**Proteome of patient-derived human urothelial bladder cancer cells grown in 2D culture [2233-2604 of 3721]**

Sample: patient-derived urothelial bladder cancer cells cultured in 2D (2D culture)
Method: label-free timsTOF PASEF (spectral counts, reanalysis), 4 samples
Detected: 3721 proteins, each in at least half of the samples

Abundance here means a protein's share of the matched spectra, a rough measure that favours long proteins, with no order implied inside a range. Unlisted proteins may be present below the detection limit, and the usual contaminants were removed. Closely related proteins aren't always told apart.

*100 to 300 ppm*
{"Gene": "ABCF3", "Protein name": "ATP-binding cassette sub-family F member 3"}
{"Gene": "ABHD5", "Protein name": "1-acylglycerol-3-phosphate O-acyltransferase ABHD5"}
{"Gene": "ADD3", "Protein name": "Gamma-adducin"}
{"Gene": "ADIRF", "Protein name": "Adipogenesis regulatory factor"}
{"Gene": "AGPAT3", "Protein name": "1-acyl-sn-glycerol-3-phosphate acyltransferase gamma"}
{"Gene": "AGTRAP", "Protein name": "Type-1 angiotensin II receptor-associated protein"}
{"Gene": "ALG5", "Protein name": "Dolichyl-phosphate beta-glucosyltransferase"}
{"Gene": "AP1G2", "Protein name": "AP-1 complex subunit gamma-like 2"}
{"Gene": "AP3M1", "Protein name": "AP-3 complex subunit mu-1"}
{"Gene": "APP", "Protein name": "Amyloid-beta precursor protein"}
{"Gene": "ARID1A", "Protein name": "AT-rich interactive domain-containing protein 1A"}
{"Gene": "ARIH1", "Protein name": "E3 ubiquitin-protein ligase ARIH1"}
{"Gene": "ARL6IP5", "Protein name": "PRA1 family protein 3"}
{"Gene": "ASL", "Protein name": "Argininosuccinate lyase"}
{"Gene": "ATAD1", "Protein name": "Outer mitochondrial transmembrane helix translocase"}
{"Gene": "ATG7", "Protein name": "Ubiquitin-like modifier-activating enzyme ATG7"}
{"Gene": "ATP2C1", "Protein name": "Calcium-transporting ATPase type 2C member 1"}
{"Gene": "ATP5MF", "Protein name": "ATP synthase F(0) complex subunit f, mitochondrial"}
{"Gene": "BCL2L13", "Protein name": "Bcl-2-like protein 13"}
{"Gene": "BICD2", "Protein name": "Protein bicaudal D homolog 2"}
{"Gene": "BOLA2", "Protein name": "BolA-like protein 2"}
{"Gene": "CAMK2G", "Protein name": "Calcium/calmodulin-dependent protein kinase type II subunit gamma"}
{"Gene": "CBX3", "Protein name": "Chromobox protein homolog 3"}
{"Gene": "CBX5", "Protein name": "Chromobox protein homolog 5"}
{"Gene": "CCDC43", "Protein name": "Coiled-coil domain-containing protein 43"}
{"Gene": "CCNK", "Protein name": "Cyclin-K"}
{"Gene": "CDK2", "Protein name": "Cyclin-dependent kinase 2"}
{"Gene": "CHID1", "Protein name": "Chitinase domain-containing protein 1"}
{"Gene": "CHLSN", "Protein name": "Protein cholesin"}
{"Gene": "CHTOP", "Protein name": "Chromatin target of PRMT1 protein"}
{"Gene": "CLPB", "Protein name": "Mitochondrial disaggregase"}
{"Gene": "CLU", "Protein name": "Clusterin"}
{"Gene": "CPD", "Protein name": "Carboxypeptidase D"}
{"Gene": "CTR9", "Protein name": "RNA polymerase-associated protein CTR9 homolog"}
{"Gene": "DCXR", "Protein name": "L-xylulose reductase"}
{"Gene": "DHX16", "Protein name": "Pre-mRNA-splicing factor ATP-dependent RNA helicase DHX16"}
{"Gene": "DNAJC11", "Protein name": "DnaJ homolog subfamily C member 11"}
{"Gene": "DPYSL3", "Protein name": "Dihydropyrimidinase-related protein 3"}
{"Gene": "EIF3K", "Protein name": "Eukaryotic translation initiation factor 3 subunit K"}
{"Gene": "ELP3", "Protein name": "Elongator complex protein 3"}
{"Gene": "EMC3", "Protein name": "ER membrane protein complex subunit 3"}
{"Gene": "EXOSC6", "Protein name": "Exosome complex component MTR3"}
{"Gene": "FKBP11", "Protein name": "Peptidyl-prolyl cis-trans isomerase FKBP11"}
{"Gene": "FOXO3", "Protein name": "Forkhead box protein O3"}
{"Gene": "GNA13", "Protein name": "Guanine nucleotide-binding protein subunit alpha-13"}
{"Gene": "GNG12", "Protein name": "Guanine nucleotide-binding protein G(I)/G(S)/G(O) subunit gamma-12"}
{"Gene": "H1-3", "Protein name": "Histone H1.3"}
{"Gene": "HACD2", "Protein name": "Very-long-chain (3R)-3-hydroxyacyl-CoA dehydratase 2"}
{"Gene": "HNRNPLL", "Protein name": "Heterogeneous nuclear ribonucleoprotein L-like"}
{"Gene": "HTRA2", "Protein name": "Serine protease HTRA2, mitochondrial"}
{"Gene": "IRF2BP2", "Protein name": "Interferon regulatory factor 2-binding protein 2"}
{"Gene": "ITPK1", "Protein name": "Inositol-tetrakisphosphate 1-kinase"}
{"Gene": "ITPKC", "Protein name": "Inositol-trisphosphate 3-kinase C"}
{"Gene": "KGD4", "Protein name": "Alpha-ketoglutarate dehydrogenase component 4"}
{"Gene": "KIF23", "Protein name": "Kinesin-like protein KIF23"}
{"Gene": "KIF2A", "Protein name": "Kinesin-like protein KIF2A"}
{"Gene": "KPNA4", "Protein name": "Importin subunit alpha-3"}
{"Gene": "KRT87P", "Protein name": "Putative keratin-87 protein"}
{"Gene": "LANCL1", "Protein name": "Glutathione S-transferase LANCL1"}
{"Gene": "LRWD1", "Protein name": "Leucine-rich repeat and WD repeat-containing protein 1"}
{"Gene": "LSM4", "Protein name": "U6 snRNA-associated Sm-like protein LSm4"}
{"Gene": "LY6D", "Protein name": "Lymphocyte antigen 6D"}
{"Gene": "MAK16", "Protein name": "Protein MAK16 homolog"}
{"Gene": "MCAT", "Protein name": "Malonyl-CoA-acyl carrier protein transacylase, mitochondrial"}
{"Gene": "MCFD2", "Protein name": "Multiple coagulation factor deficiency protein 2"}
{"Gene": "MFF", "Protein name": "Mitochondrial fission factor"}
{"Gene": "MON2", "Protein name": "Protein MON2 homolog"}
{"Gene": "MRPL1", "Protein name": "Large ribosomal subunit protein uL1m"}
{"Gene": "MRPL45", "Protein name": "Large ribosomal subunit protein mL45"}
{"Gene": "MRPS23", "Protein name": "Small ribosomal subunit protein mS23"}
{"Gene": "MTX2", "Protein name": "Metaxin-2"}
{"Gene": "MYO18A", "Protein name": "Unconventional myosin-XVIIIa"}
{"Gene": "MYO1E", "Protein name": "Unconventional myosin-Ie"}
{"Gene": "MYO5B", "Protein name": "Unconventional myosin-Vb"}
{"Gene": "NDC1", "Protein name": "Nucleoporin NDC1"}
{"Gene": "NIPSNAP2", "Protein name": "Protein NipSnap homolog 2"}
{"Gene": "NPC1", "Protein name": "NPC intracellular cholesterol transporter 1"}
{"Gene": "NRP1", "Protein name": "Neuropilin-1"}
{"Gene": "NUCB2", "Protein name": "Nucleobindin-2"}
{"Gene": "NUDT9", "Protein name": "ADP-ribose pyrophosphatase, mitochondrial"}
{"Gene": "ORMDL2", "Protein name": "ORM1-like protein 2"}
{"Gene": "OSBPL2", "Protein name": "Oxysterol-binding protein-related protein 2"}
{"Gene": "PAM16", "Protein name": "Mitochondrial import inner membrane translocase subunit TIM16"}
{"Gene": "PAWR", "Protein name": "PRKC apoptosis WT1 regulator protein"}
{"Gene": "PCBD1", "Protein name": "Pterin-4-alpha-carbinolamine dehydratase"}
{"Gene": "PDZD11", "Protein name": "PDZ domain-containing protein 11"}
{"Gene": "PGRMC2", "Protein name": "Membrane-associated progesterone receptor component 2"}
{"Gene": "PIGG", "Protein name": "GPI ethanolamine phosphate transferase 2, catalytic subunit"}
{"Gene": "PLEKHG3", "Protein name": "Pleckstrin homology domain-containing family G member 3"}
{"Gene": "POLR2E", "Protein name": "DNA-directed RNA polymerases I, II, and III subunit RPABC1"}
{"Gene": "PPFIBP1", "Protein name": "Liprin-beta-1"}
{"Gene": "PPME1", "Protein name": "Protein phosphatase methylesterase 1"}
{"Gene": "PPP1CB", "Protein name": "Serine/threonine-protein phosphatase PP1-beta catalytic subunit"}
{"Gene": "PPP4C", "Protein name": "Serine/threonine-protein phosphatase 4 catalytic subunit"}
{"Gene": "PPP6R3", "Protein name": "Serine/threonine-protein phosphatase 6 regulatory subunit 3"}
{"Gene": "PRKACA", "Protein name": "cAMP-dependent protein kinase catalytic subunit alpha"}
{"Gene": "PRRC1", "Protein name": "Protein PRRC1"}
{"Gene": "PSMB7", "Protein name": "Proteasome subunit beta type-7"}
{"Gene": "PSMB9", "Protein name": "Proteasome subunit beta type-9"}
{"Gene": "PSMG2", "Protein name": "Proteasome assembly chaperone 2"}
{"Gene": "QDPR", "Protein name": "Dihydropteridine reductase"}
{"Gene": "RAB3GAP1", "Protein name": "Rab3 GTPase-activating protein catalytic subunit"}
{"Gene": "RAB5B", "Protein name": "Ras-related protein Rab-5B"}
{"Gene": "RABAC1", "Protein name": "Prenylated Rab acceptor protein 1"}
{"Gene": "RALGAPA2", "Protein name": "Ral GTPase-activating protein subunit alpha-2"}
{"Gene": "RANBP9", "Protein name": "Ran-binding protein 9"}
{"Gene": "RCL1", "Protein name": "RNA 3'-terminal phosphate cyclase-like protein"}
{"Gene": "RDH13", "Protein name": "Retinol dehydrogenase 13"}
{"Gene": "RFC2", "Protein name": "Replication factor C subunit 2"}
{"Gene": "RNF20", "Protein name": "E3 ubiquitin-protein ligase BRE1A"}
{"Gene": "RPA3", "Protein name": "Replication protein A 14 kDa subunit"}
{"Gene": "RPL36A", "Protein name": "Large ribosomal subunit protein eL42"}
{"Gene": "S100A14", "Protein name": "Protein S100-A14"}
{"Gene": "SCAMP2", "Protein name": "Secretory carrier-associated membrane protein 2"}
{"Gene": "SCOC", "Protein name": "Short coiled-coil protein"}
{"Gene": "SEC61B", "Protein name": "Protein transport protein Sec61 subunit beta"}
{"Gene": "SF3B4", "Protein name": "Splicing factor 3B subunit 4"}
{"Gene": "SH3GL1", "Protein name": "Endophilin-A2"}
{"Gene": "SH3GLB1", "Protein name": "Endophilin-B1"}
{"Gene": "SLC12A6", "Protein name": "Solute carrier family 12 member 6"}
{"Gene": "SLC12A9", "Protein name": "Solute carrier family 12 member 9"}
{"Gene": "SLC25A22", "Protein name": "Mitochondrial glutamate carrier 1"}
{"Gene": "SLC25A4", "Protein name": "ADP/ATP translocase 1"}
{"Gene": "SLC35A4", "Protein name": "SLC35A4 upstream open reading frame protein"}
{"Gene": "SLC7A11", "Protein name": "Cystine/glutamate transporter"}
{"Gene": "SNAP23", "Protein name": "Synaptosomal-associated protein 23"}
{"Gene": "SNRPD3", "Protein name": "Small nuclear ribonucleoprotein Sm D3"}
{"Gene": "SNU13", "Protein name": "NHP2-like protein 1"}
{"Gene": "SNX2", "Protein name": "Sorting nexin-2"}
{"Gene": "SSR1", "Protein name": "Translocon-associated protein subunit alpha"}
{"Gene": "STX4", "Protein name": "Syntaxin-4"}
{"Gene": "STX6", "Protein name": "Syntaxin-6"}
{"Gene": "STX7", "Protein name": "Syntaxin-7"}
{"Gene": "SUMO2", "Protein name": "Small ubiquitin-related modifier 2"}
{"Gene": "TAP2", "Protein name": "Antigen peptide transporter 2"}
{"Gene": "TEX264", "Protein name": "Testis-expressed protein 264"}
{"Gene": "THEM4", "Protein name": "Acyl-coenzyme A thioesterase THEM4"}
{"Gene": "TIA1", "Protein name": "Cytotoxic granule associated RNA binding protein TIA1"}
{"Gene": "TMBIM6", "Protein name": "Bax inhibitor 1"}
{"Gene": "TMED7", "Protein name": "Transmembrane emp24 domain-containing protein 7"}
{"Gene": "TPX2", "Protein name": "Targeting protein for Xklp2"}
{"Gene": "TRA2A", "Protein name": "Transformer-2 protein homolog alpha"}
{"Gene": "TRIO", "Protein name": "Triple functional domain protein"}
{"Gene": "TSFM", "Protein name": "Elongation factor Ts, mitochondrial"}
{"Gene": "TSG101", "Protein name": "Tumor susceptibility gene 101 protein"}
{"Gene": "UBA5", "Protein name": "Ubiquitin-like modifier-activating enzyme 5"}
{"Gene": "UBE2H", "Protein name": "Ubiquitin-conjugating enzyme E2 H"}
{"Gene": "UBE4A", "Protein name": "Ubiquitin conjugation factor E4 A"}
{"Gene": "UBQLN4", "Protein name": "Ubiquilin-4"}
{"Gene": "UBXN4", "Protein name": "UBX domain-containing protein 4"}
{"Gene": "UGT1A10", "Protein name": "UDP-glucuronosyltransferase 1A10"}
{"Gene": "UNC13D", "Protein name": "Protein unc-13 homolog D"}
{"Gene": "UQCR10", "Protein name": "Cytochrome b-c1 complex subunit 9"}
{"Gene": "URB1", "Protein name": "Nucleolar pre-ribosomal-associated protein 1"}
{"Gene": "USP10", "Protein name": "Ubiquitin carboxyl-terminal hydrolase 10"}
{"Gene": "VWA8", "Protein name": "von Willebrand factor A domain-containing protein 8"}
{"Gene": "WDR74", "Protein name": "WD repeat-containing protein 74"}
{"Gene": "WFS1", "Protein name": "Wolframin"}
{"Gene": "WTAP", "Protein name": "Pre-mRNA-splicing regulator WTAP"}
{"Gene": "YIF1A", "Protein name": "Protein YIF1A"}
{"Gene": "YIPF3", "Protein name": "Protein YIPF3"}
{"Gene": "YY1", "Protein name": "Transcriptional repressor protein YY1"}
{"Gene": "ZNF622", "Protein name": "Cytoplasmic 60S subunit biogenesis factor ZNF622"}

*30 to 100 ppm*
{"Gene": "ABCB7", "Name": "Iron-sulfur clusters transporter ABCB7, mitochondrial"}
{"Gene": "ACYP1", "Name": "Acylphosphatase-1"}
{"Gene": "ADGRF1", "Name": "Adhesion G-protein coupled receptor F1"}
{"Gene": "ADISSP", "Name": "Adipose-secreted signaling protein"}
{"Gene": "AGRN", "Name": "Agrin"}
{"Gene": "AIFM2", "Name": "Ferroptosis suppressor protein 1"}
{"Gene": "AKAP8", "Name": "A-kinase anchor protein 8"}
{"Gene": "ALG1", "Name": "Chitobiosyldiphosphodolichol beta-mannosyltransferase"}
{"Gene": "AMPD2", "Name": "AMP deaminase 2"}
{"Gene": "ANKFY1", "Name": "Rabankyrin-5"}
{"Gene": "AP2A2", "Name": "AP-2 complex subunit alpha-2"}
{"Gene": "ARFGAP3", "Name": "ADP-ribosylation factor GTPase-activating protein 3"}
{"Gene": "ARFIP2", "Name": "Arfaptin-2"}
{"Gene": "ATG3", "Name": "Ubiquitin-like-conjugating enzyme ATG3"}
{"Gene": "ATP6V1G1", "Name": "V-type proton ATPase subunit G 1"}
{"Gene": "ATPAF1", "Name": "ATP synthase mitochondrial F1 complex assembly factor 1"}
{"Gene": "AURKA", "Name": "Aurora kinase A"}
{"Gene": "BAG2", "Name": "BAG family molecular chaperone regulator 2"}
{"Gene": "BCS1L", "Name": "Mitochondrial chaperone BCS1"}
{"Gene": "BRK1", "Name": "Protein BRICK1"}
{"Gene": "BTF3", "Name": "Transcription factor BTF3"}
{"Gene": "CARMIL1", "Name": "F-actin-uncapping protein LRRC16A"}
{"Gene": "CC2D1A", "Name": "Coiled-coil and C2 domain-containing protein 1A"}
{"Gene": "CDC123", "Name": "Translation initiation factor eIF2 assembly protein"}
{"Gene": "CDC42BPB", "Name": "Serine/threonine-protein kinase MRCK beta"}
{"Gene": "CDIPT", "Name": "CDP-diacylglycerol--inositol 3-phosphatidyltransferase"}
{"Gene": "CDK4", "Name": "Cyclin-dependent kinase 4"}
{"Gene": "CDK5RAP3", "Name": "CDK5 regulatory subunit-associated protein 3"}
{"Gene": "CDKAL1", "Name": "Threonylcarbamoyladenosine tRNA methylthiotransferase"}
{"Gene": "CDS2", "Name": "Phosphatidate cytidylyltransferase 2"}
{"Gene": "CHAF1B", "Name": "Chromatin assembly factor 1 subunit B"}
{"Gene": "CHCHD3", "Name": "MICOS complex subunit MIC19"}
{"Gene": "CHMP2B", "Name": "Charged multivesicular body protein 2b"}
{"Gene": "CLASP1", "Name": "CLIP-associating protein 1"}
{"Gene": "CLPX", "Name": "ATP-dependent clpX-like chaperone, mitochondrial"}
{"Gene": "COL12A1", "Name": "Collagen alpha-1(XII) chain"}
{"Gene": "COPS8", "Name": "COP9 signalosome complex subunit 8"}
{"Gene": "COQ6", "Name": "Ubiquinone biosynthesis monooxygenase COQ6, mitochondrial"}
{"Gene": "COQ9", "Name": "Ubiquinone biosynthesis protein COQ9, mitochondrial"}
{"Gene": "COX20", "Name": "Cytochrome c oxidase assembly protein COX20, mitochondrial"}
{"Gene": "CPNE5", "Name": "Copine-5"}
{"Gene": "CRELD2", "Name": "Protein disulfide isomerase CRELD2"}
{"Gene": "CRTAP", "Name": "Cartilage-associated protein"}
{"Gene": "CRYBG1", "Name": "Beta/gamma crystallin domain-containing protein 1"}
{"Gene": "DCAF5", "Name": "DDB1- and CUL4-associated factor 5"}
{"Gene": "DCTD", "Name": "Deoxycytidylate deaminase"}
{"Gene": "DCTN3", "Name": "Dynactin subunit 3"}
{"Gene": "DDX20", "Name": "Probable ATP-dependent RNA helicase DDX20"}
{"Gene": "DDX56", "Name": "Probable ATP-dependent RNA helicase DDX56"}
{"Gene": "DHFR", "Name": "Dihydrofolate reductase"}
{"Gene": "DNAJB12", "Name": "DnaJ homolog subfamily B member 12"}
{"Gene": "DPP9", "Name": "Dipeptidyl peptidase 9"}
{"Gene": "ECHDC1", "Name": "Ethylmalonyl-CoA decarboxylase"}
{"Gene": "EIF2B5", "Name": "Translation initiation factor eIF2B subunit epsilon"}
{"Gene": "EOGT", "Name": "EGF domain-specific O-linked N-acetylglucosamine transferase"}
{"Gene": "EPN1", "Name": "Epsin-1"}
{"Gene": "EXOSC5", "Name": "Exosome complex component RRP46"}
{"Gene": "FAM136A", "Name": "Protein FAM136A"}
{"Gene": "FAM98A", "Name": "Protein FAM98A"}
{"Gene": "FAS", "Name": "Tumor necrosis factor receptor superfamily member 6"}
{"Gene": "FAU", "Name": "Ubiquitin-like FUBI-ribosomal protein eS30 fusion protein"}
{"Gene": "FBXO7", "Name": "F-box only protein 7"}
{"Gene": "FKBP2", "Name": "Peptidyl-prolyl cis-trans isomerase FKBP2"}
{"Gene": "FKBP9", "Name": "Peptidyl-prolyl cis-trans isomerase FKBP9"}
{"Gene": "FLAD1", "Name": "FAD synthase"}
{"Gene": "FOSL2", "Name": "Fos-related antigen 2"}
{"Gene": "FOXK1", "Name": "Forkhead box protein K1"}
{"Gene": "FTO", "Name": "Alpha-ketoglutarate-dependent dioxygenase FTO"}
{"Gene": "FUCA2", "Name": "Plasma alpha-L-fucosidase"}
{"Gene": "GALNS", "Name": "N-acetylgalactosamine-6-sulfatase"}
{"Gene": "GATAD2B", "Name": "Transcriptional repressor p66-beta"}
{"Gene": "GFUS", "Name": "GDP-L-fucose synthase"}
{"Gene": "GGCX", "Name": "Vitamin K-dependent gamma-carboxylase"}
{"Gene": "GMPPA", "Name": "Mannose-1-phosphate guanylyltransferase regulatory subunit alpha"}
{"Gene": "GNAI1", "Name": "Guanine nucleotide-binding protein G(i) subunit alpha-1"}
{"Gene": "GNL2", "Name": "Nucleolar GTP-binding protein 2"}
{"Gene": "GOSR2", "Name": "Golgi SNAP receptor complex member 2"}
{"Gene": "GTPBP1", "Name": "GTP-binding protein 1"}
{"Gene": "HINT2", "Name": "Adenosine 5'-monophosphoramidase HINT2"}
{"Gene": "HLA-C", "Name": "HLA class I histocompatibility antigen, C alpha chain"}
{"Gene": "HMGCL", "Name": "Hydroxymethylglutaryl-CoA lyase, mitochondrial"}
{"Gene": "HYPK", "Name": "Huntingtin-interacting protein K"}
{"Gene": "IDI1", "Name": "Isopentenyl-diphosphate Delta-isomerase 1"}
{"Gene": "IL1A", "Name": "Interleukin-1 alpha"}
{"Gene": "IQGAP3", "Name": "Ras GTPase-activating-like protein IQGAP3"}
{"Gene": "ITFG1", "Name": "T-cell immunomodulatory protein"}
{"Gene": "JMJD6", "Name": "Bifunctional arginine demethylase and lysyl-hydroxylase JMJD6"}
{"Gene": "KIFBP", "Name": "KIF-binding protein"}
{"Gene": "KLC2", "Name": "Kinesin light chain 2"}
{"Gene": "KRR1", "Name": "KRR1 small subunit processome component homolog"}
{"Gene": "KYAT3", "Name": "Kynurenine--oxoglutarate transaminase 3"}
{"Gene": "LAMB1", "Name": "Laminin subunit beta-1"}
{"Gene": "LARS2", "Name": "Leucine--tRNA ligase, mitochondrial"}
{"Gene": "LAS1L", "Name": "Ribosomal biogenesis protein LAS1L"}
{"Gene": "LMO7", "Name": "LIM domain only protein 7"}
{"Gene": "LPCAT1", "Name": "Lysophosphatidylcholine acyltransferase 1"}
{"Gene": "LSG1", "Name": "Large subunit GTPase 1 homolog"}
{"Gene": "LSM1", "Name": "U6 snRNA-associated Sm-like protein LSm1"}
{"Gene": "LSM2", "Name": "U6 snRNA-associated Sm-like protein LSm2"}
{"Gene": "LSM6", "Name": "U6 snRNA-associated Sm-like protein LSm6"}
{"Gene": "MAP7", "Name": "Ensconsin"}
{"Gene": "MED4", "Name": "Mediator of RNA polymerase II transcription subunit 4"}
{"Gene": "MET", "Name": "Hepatocyte growth factor receptor"}
{"Gene": "MIA2", "Name": "Melanoma inhibitory activity protein 2"}
{"Gene": "MMGT1", "Name": "ER membrane protein complex subunit 5"}
{"Gene": "MPZL2", "Name": "Myelin protein zero-like protein 2"}
{"Gene": "MRPL19", "Name": "Large ribosomal subunit protein bL19m"}
{"Gene": "MRPL23", "Name": "Large ribosomal subunit protein uL23m"}
{"Gene": "MRPL53", "Name": "Large ribosomal subunit protein mL53"}
{"Gene": "MRPS15", "Name": "Small ribosomal subunit protein uS15m"}
{"Gene": "MRRF", "Name": "Ribosome-recycling factor, mitochondrial"}
{"Gene": "MSRA", "Name": "Mitochondrial peptide methionine sulfoxide reductase"}
{"Gene": "MTOR", "Name": "Serine/threonine-protein kinase mTOR"}
{"Gene": "MVD", "Name": "Diphosphomevalonate decarboxylase"}
{"Gene": "MX2", "Name": "Interferon-induced GTP-binding protein Mx2"}
{"Gene": "NCAPH", "Name": "Condensin complex subunit 2"}
{"Gene": "NCKIPSD", "Name": "NCK-interacting protein with SH3 domain"}
{"Gene": "NDUFB7", "Name": "NADH dehydrogenase [ubiquinone] 1 beta subcomplex subunit 7"}
{"Gene": "NDUFS7", "Name": "NADH dehydrogenase [ubiquinone] iron-sulfur protein 7, mitochondrial"}
{"Gene": "NECTIN4", "Name": "Nectin-4"}
{"Gene": "NELFB", "Name": "Negative elongation factor B"}
{"Gene": "NIT1", "Name": "Deaminated glutathione amidase"}
{"Gene": "NLE1", "Name": "Notchless protein homolog 1"}
{"Gene": "NOL9", "Name": "Polynucleotide 5'-hydroxyl-kinase NOL9"}
{"Gene": "NUDT1", "Name": "Oxidized purine nucleoside triphosphate hydrolase"}
{"Gene": "OCIAD2", "Name": "OCIA domain-containing protein 2"}
{"Gene": "ORC3", "Name": "Origin recognition complex subunit 3"}
{"Gene": "OTUB2", "Name": "Ubiquitin thioesterase OTUB2"}
{"Gene": "PIK3C2A", "Name": "Phosphatidylinositol 4-phosphate 3-kinase C2 domain-containing subunit alpha"}
{"Gene": "PITPNA", "Name": "Phosphatidylinositol transfer protein alpha isoform"}
{"Gene": "PLD1", "Name": "Phospholipase D1"}
{"Gene": "POLB", "Name": "DNA polymerase beta"}
{"Gene": "POLR2G", "Name": "DNA-directed RNA polymerase II subunit RPB7"}
{"Gene": "PPAN", "Name": "Suppressor of SWI4 1 homolog"}
{"Gene": "PPP2R1B", "Name": "Serine/threonine-protein phosphatase 2A 65 kDa regulatory subunit A beta isoform"}
{"Gene": "PPP2R5E", "Name": "Serine/threonine-protein phosphatase 2A 56 kDa regulatory subunit epsilon isoform"}
{"Gene": "PREB", "Name": "Guanine nucleotide-exchange factor SEC12"}
{"Gene": "PRPS1", "Name": "Ribose-phosphate pyrophosphokinase 1"}
{"Gene": "PSEN1", "Name": "Presenilin-1"}
{"Gene": "PSME4", "Name": "Proteasome activator complex subunit 4"}
{"Gene": "RAB38", "Name": "Ras-related protein Rab-38"}
{"Gene": "RAB5A", "Name": "Ras-related protein Rab-5A"}
{"Gene": "RABGAP1", "Name": "Rab GTPase-activating protein 1"}
{"Gene": "RBFOX2", "Name": "RNA binding protein fox-1 homolog 2"}
{"Gene": "RBM17", "Name": "Splicing factor 45"}
{"Gene": "RBM27", "Name": "RNA-binding protein 27"}
{"Gene": "RBM42", "Name": "RNA-binding protein 42"}
{"Gene": "RBP1", "Name": "Retinol-binding protein 1"}
{"Gene": "REL", "Name": "Proto-oncogene c-Rel"}
{"Gene": "RFC3", "Name": "Replication factor C subunit 3"}
{"Gene": "RIC8A", "Name": "Chaperone Ric-8A"}
{"Gene": "RPL29", "Name": "Large ribosomal subunit protein eL29"}
{"Gene": "RTF2", "Name": "Replication termination factor 2"}
{"Gene": "SBF1", "Name": "Myotubularin-related protein 5"}
{"Gene": "SELENOI", "Name": "Ethanolaminephosphotransferase 1"}
{"Gene": "SENP3", "Name": "Sentrin-specific protease 3"}
{"Gene": "SHMT1", "Name": "Serine hydroxymethyltransferase, cytosolic"}
{"Gene": "SLK", "Name": "STE20-like serine/threonine-protein kinase"}
{"Gene": "SNX1", "Name": "Sorting nexin-1"}
{"Gene": "SPINT1", "Name": "Kunitz-type protease inhibitor 1"}
{"Gene": "SPR", "Name": "Sepiapterin reductase"}
{"Gene": "SSU72", "Name": "RNA polymerase II subunit A C-terminal domain phosphatase SSU72"}
{"Gene": "ST14", "Name": "Suppressor of tumorigenicity 14 protein"}
{"Gene": "STAMBP", "Name": "STAM-binding protein"}
{"Gene": "STAT2", "Name": "Signal transducer and activator of transcription 2"}
{"Gene": "STAT6", "Name": "Signal transducer and activator of transcription 6"}
{"Gene": "SUCLA2", "Name": "Succinate--CoA ligase [ADP-forming] subunit beta, mitochondrial"}
{"Gene": "SUMO1", "Name": "Small ubiquitin-related modifier 1"}
{"Gene": "SYVN1", "Name": "E3 ubiquitin-protein ligase synoviolin"}
{"Gene": "THOC5", "Name": "THO complex subunit 5"}
{"Gene": "TIGAR", "Name": "Fructose-2,6-bisphosphatase TIGAR"}
{"Gene": "TIMM10", "Name": "Mitochondrial import inner membrane translocase subunit Tim10"}
{"Gene": "TKFC", "Name": "Triokinase/FMN cyclase"}
{"Gene": "TMED1", "Name": "Transmembrane emp24 domain-containing protein 1"}
{"Gene": "TMEM11", "Name": "Transmembrane protein 11, mitochondrial"}
{"Gene": "TMEM205", "Name": "Transmembrane protein 205"}
{"Gene": "TMEM214", "Name": "Transmembrane protein 214"}
{"Gene": "TMF1", "Name": "TATA element modulatory factor"}
{"Gene": "TMT1A", "Name": "Thiol S-methyltransferase TMT1A"}
{"Gene": "TNS4", "Name": "Tensin-4"}
{"Gene": "TOR1A", "Name": "Torsin-1A"}
{"Gene": "TOR1B", "Name": "Torsin-1B"}
{"Gene": "TOX4", "Name": "TOX high mobility group box family member 4"}
{"Gene": "TPD52L1", "Name": "Tumor protein D53"}
{"Gene": "TRAPPC3", "Name": "Trafficking protein particle complex subunit 3"}
{"Gene": "TRIM26", "Name": "Tripartite motif-containing protein 26"}
{"Gene": "TRRAP", "Name": "Transformation/transcription domain-associated protein"}
{"Gene": "TSR1", "Name": "Pre-rRNA-processing protein TSR1 homolog"}
{"Gene": "TST", "Name": "Thiosulfate sulfurtransferase"}
{"Gene": "TUSC3", "Name": "Dolichyl-diphosphooligosaccharide--protein glycosyltransferase subunit TUSC3"}
{"Gene": "TXN2", "Name": "Thioredoxin, mitochondrial"}
{"Gene": "TXNRD2", "Name": "Thioredoxin reductase 2, mitochondrial"}
{"Gene": "UBAC2", "Name": "Ubiquitin-associated domain-containing protein 2"}
{"Gene": "UHRF1", "Name": "E3 ubiquitin-protein ligase UHRF1"}
{"Gene": "UQCC1", "Name": "Ubiquinol-cytochrome c reductase complex assembly factor 1"}
{"Gene": "UQCC2", "Name": "Ubiquinol-cytochrome c reductase complex assembly factor 2"}
{"Gene": "USP11", "Name": "Ubiquitin carboxyl-terminal hydrolase 11"}
{"Gene": "VAC14", "Name": "Protein VAC14 homolog"}
{"Gene": "VMP1", "Name": "Vacuole membrane protein 1"}
{"Gene": "VPS16", "Name": "Vacuolar protein sorting-associated protein 16 homolog"}
{"Gene": "WASHC5", "Name": "WASH complex subunit 5"}
{"Gene": "WASL", "Name": "Actin nucleation-promoting factor WASL"}
{"Gene": "WDHD1", "Name": "WD repeat and HMG-box DNA-binding protein 1"}
{"Gene": "WNK1", "Name": "Serine/threonine-protein kinase WNK1"}
{"Gene": "XPNPEP3", "Name": "Xaa-Pro aminopeptidase 3"}
{"Gene": "YAP1", "Name": "Transcriptional coactivator YAP1"}
{"Gene": "YTHDF2", "Name": "YTH domain-containing family protein 2"}
{"Gene": "ZC3H18", "Name": "Zinc finger CCCH domain-containing protein 18"}
{"Gene": "ZNG1F", "Name": "Zinc-regulated GTPase metalloprotein activator 1F"}